Title: Homo sapiens OBSCN (Obscurin) [Q5VST9]

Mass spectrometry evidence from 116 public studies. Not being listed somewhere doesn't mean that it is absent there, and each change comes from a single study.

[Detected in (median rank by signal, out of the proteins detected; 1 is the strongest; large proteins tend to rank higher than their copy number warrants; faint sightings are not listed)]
  left atrial appendage; no. 49 of 2200 (1 study)
  cardiac microtissue; no. 62 of 3300 (1 study)
  skeletal muscle fibers; no. 120 of 2200 (7 studies, 42 to 400)
  right atrium; no. 190 of 5200 (2 studies, 63 to 320)
  left atrium; no. 230 of 5300 (1 study)
  OV231 cells; no. 290 of 7200 (1 study)
  heart left ventricle; no. 210 of 3100 (5 studies, 77 to 530)
  skeletal muscle; no. 180 of 2000 (16 studies, middle half 87 to 280)
  iPSC-derived cardioids; no. 320 of 4600 (1 study)
  left ventricle; no. 340 of 5000 (5 studies, 190 to 1200)
  OVCAR-3 cells; no. 410 of 7300 (1 study)
  interventricular septum; no. 360 of 5400 (1 study)
  stem cell-derived cardiomyocyte aggregates; no. 310 of 4000 (1 study)
  type 2 skeletal muscle fibers; no. 220 of 1900 (1 study)
  right atrial appendage; no. 340 of 3900 (1 study)
  soleus muscle; no. 380 of 4700 (2 studies, 360 to 410)
  type 1 skeletal muscle fibers; no. 250 of 1900 (1 study)
  pelvis bone marrow; no. 550 of 5500 (1 study)
  PEO1 cells; no. 590 of 6300 (1 study)
  midbrain organoids; no. 600 of 6300 (1 study)
  muscle-tendon tissue; no. 410 of 3000 (1 study)
  iPSC-derived cardiomyocytes; no. 450 of 3300 (5 studies, 120 to 2100)
  vertebra bone marrow; no. 620 of 5400 (1 study)
  heart; no. 510 of 3500 (4 studies, 170 to 680)
  myocardium; no. 470 of 2800 (1 study)
  hCMEC/D3 cells; no. 570 of 3200 (1 study)
  cardiac organoids; no. 640 of 3900 (1 study)
  skeletal muscle interstitial fluid; no. 220 of 380 (1 study)
  OV81.2 cells; no. 1100 of 7200 (1 study)
  nucleus pulposus; no. 440 of 830 (1 study)
  iPSC-derived cardiac cells; no. 1300 of 6800 (1 study)
  left ventricle myocardium; no. 850 of 2700 (2 studies, 550 to 1100)
  oral squamous cell carcinoma; no. 1200 of 4600 (1 study)
  thyroid; no. 820 of 1900 (1 study)
  NCI-H929 cells; no. 1900 of 8500 (1 study)
  outer annulus fibrosus; no. 910 of 1500 (1 study)
  skull bone marrow; no. 1600 of 4300 (1 study)
  mature monocyte-derived dendritic cells (Homo sapiens with human herpesvirus 1); no. 1500 of 3800 (1 study)
  451Lu cells; no. 1600 of 4000 (1 study)
  myotubes; no. 1300 of 2500 (1 study)
  lymph node; no. 1200 of 2000 (1 study)
  melanoma; no. 2400 of 7300 (1 study)
  monocyte-derived mature dendritic cells (Homo sapiens with Human alphaherpesvirus 1); no. 1800 of 3900 (1 study)
  right ventricle myocardium; no. 1500 of 2600 (1 study)
  pancreatic cancer cells; no. 2400 of 6300 (1 study)
  mature monocyte-derived dendritic cells (Homo sapiens with human herpesvirus 2); no. 1900 of 3800 (1 study)
  glioblastoma cells; no. 2700 of 6900 (2 studies, 130 to 5300)
  monocyte-derived mature dendritic cells (Homo sapiens with Human alphaherpesvirus 2); no. 2100 of 3900 (1 study)
  prostate cancer cells; no. 3000 of 8400 (2 studies, 1800 to 4300)
  mature monocyte-derived dendritic cells; no. 2100 of 3800 (1 study)
  Panc-1 cells; no. 2700 of 5900 (2 studies, 1800 to 3600)
  monocyte-derived mature dendritic cells; no. 2200 of 3900 (1 study)
  pelvis; no. 2800 of 5400 (1 study)
  NCI-H2030 cells; no. 3500 of 7900 (1 study)
  occipital cortex; no. 2500 of 3800 (1 study)
  colon organoids; no. 3600 of 7500 (1 study)
  premotor cortex; no. 2500 of 3700 (1 study)
  KM12C cells; no. 3500 of 6800 (1 study)
  JJN-3 cells; no. 4000 of 8400 (1 study)
  LPS141 cells; no. 4000 of 8200 (1 study)
  HCT116 cells; no. 3400 of 6000 (3 studies, 1600 to 3900)
  T47D cells; no. 3200 of 4800 (1 study)
  vertebra; no. 3500 of 5700 (1 study)
  MDA-MB-231 cells; no. 3600 of 5800 (2 studies, 2900 to 4200)
  CD34+ hematopoietic stem/progenitor cells; no. 4000 of 7000 (1 study)
  head and neck squamous cell carcinoma tumor; no. 4600 of 9200 (1 study)
  SW480 cells; no. 4100 of 6900 (1 study)
  skull; no. 3600 of 5100 (1 study)
  transplanted colon organoids; no. 4100 of 6700 (1 study)
  ovarian tumor; no. 4800 of 8900 (1 study)
  SW620 cells; no. 4200 of 6800 (1 study)
  HEK293T cells; no. 4700 of 8400 (2 studies, 3000 to 6500)
  SaOS-2 cells; no. 4300 of 7000 (1 study)
  lymphoma cell lines; no. 5000 of 9100 (1 study)
  iPSC-derived myoblasts; no. 4000 of 5700 (1 study)
  KM12SM cells; no. 4400 of 6700 (1 study)
  MCF7 cells; no. 4800 of 7800 (3 studies, 420 to 5100)
  A431 cells; no. 5100 of 7900 (1 study)
  SH-SY5Y cells; no. 5500 of 8600 (4 studies, 450 to 6100)
  BT-549 cells; no. 5200 of 7500 (1 study)
  KCNR cells; no. 5900 of 8700 (1 study)

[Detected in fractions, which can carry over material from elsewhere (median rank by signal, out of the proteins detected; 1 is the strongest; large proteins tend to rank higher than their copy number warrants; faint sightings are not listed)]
  pancreatic cancer stem cells, culture medium; no. 100 of 1400 (1 study)
  skeletal muscle, mitochondria-enriched fraction; no. 95 of 1100 (1 study)
  pancreatic cancer cells, culture medium; no. 110 of 1300 (1 study)

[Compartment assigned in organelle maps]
  mitochondrion (UniProt gives cytoplasm and myofibril); NCI-H1568 cells
  plasma membrane; liver

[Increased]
  human embryonic stem cell-derived skeletal muscle myotubes (GENEA016 line) differentiated in culture; testosterone, follistatin and myokine cocktail combined vs untreated: 2.2x (n=3)
  human embryonic stem cell-derived skeletal muscle myotubes (GENEA016 line) differentiated in culture; follistatin vs untreated: 2.3x (n=3)
  H9 human embryonic stem cells differentiating into induced neurons by NGN2 induction; day 2 vs day 0 of neuronal differentiation: 1.9x (n=2)
  H9 human embryonic stem cells differentiating into induced neurons by NGN2 induction; day 4 vs day 0 of neuronal differentiation: 4.3x (n=2)
  H9 human embryonic stem cells differentiating into induced neurons by NGN2 induction; day 6 vs day 0 of neuronal differentiation: 5.2x (n=2)
  H9 human embryonic stem cells differentiating into induced neurons by NGN2 induction; day 8 vs day 0 of neuronal differentiation: 6.1x (n=2); this study has 2 more such comparisons
  human iPSC-derived cardiomyocytes; day 60 vs day 5 of maturation, wild type: 810x (n=3)
  human iPSC-derived cardiomyocytes; day 60 vs day 5 of maturation, cTnC D65A mutant: 200x (n=3)
  human KOLF2.1J iPSCs differentiated into neurons in culture; day 3 of neuronal differentiation vs undifferentiated iPSCs: 2.2x (n=5)
  human KOLF2.1J iPSCs differentiated into neurons in culture; day 7 of neuronal differentiation vs undifferentiated iPSCs: 4.7x (n=5)
  human KOLF2.1J iPSCs differentiated into neurons in culture; day 10 of neuronal differentiation vs undifferentiated iPSCs: 4.5x (n=5)
  human KOLF2.1J iPSCs differentiated into neurons in culture; day 14 of neuronal differentiation vs undifferentiated iPSCs: 3.2x (n=5); this study has 2 more such comparisons
  immortalized human KM155C25 skeletal muscle satellite cells; differentiation day 2 (48 h) vs proliferating myoblasts (day -1): 1.7x (n=3)
  immortalized human KM155C25 skeletal muscle satellite cells; differentiation day 3 (72 h) vs proliferating myoblasts (day -1): 3.1x (n=3)
  immortalized human KM155C25 skeletal muscle satellite cells; differentiation day 4 (96 h) vs proliferating myoblasts (day -1): 4.8x (n=3)
  conditioned medium of human LX-2 hepatic stellate cell line; TGF-β1 vs untreated: 2.3x (n=4)
  human MO3.13 oligodendroglial cell line; PMA (96 h) vs untreated: quantified only in PMA 96 h (n=3)
  primary human myotubes differentiated in culture from skeletal muscle myoblasts in serum-free medium; IGF1 supplementation vs none, day 5 of differentiation: 1.6x (n=4)
  primary human myotubes differentiated in culture from skeletal muscle myoblasts in serum-free medium; IGF1 supplementation vs none, day 9 of differentiation: 1.7x (n=4)
  primary human myotubes differentiated in culture from skeletal muscle myoblasts in serum-free medium; day 10 vs day 1 of differentiation, with IGF1: 2.1x (n=4)
  human NCI-H1944 lung adenocarcinoma cells; IFN-γ (48 h) vs no IFN-γ, both with PTP4A1 siRNA: 2.1x (n=3)

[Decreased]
  esophageal biopsies from humans; Barrett's esophagus vs normal esophagus: 2.9x (n=5)
  liver tissue from patients with hepatocellular carcinoma; hepatocellular carcinoma tumor vs adjacent non-tumor tissue: 1.6x (n=124)
  serum-free culture medium of human MDA-MB-231 breast cancer cells; palbociclib (7 days) vs DMSO: 1.6x (n=3)

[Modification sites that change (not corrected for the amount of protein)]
  K2031 ubiquitylation (GlyGly on lysine) (Q5VST9): left atrial appendage tissue of patients undergoing cardiac valve surgery; atrial fibrillation vs sinus rhythm: 4.4x lower (n=3)
  S5669 phosphorylation (Q5VST9): left ventricle myocardium of adult humans; advanced heart failure vs non-failing control: 2.9x higher (n=8)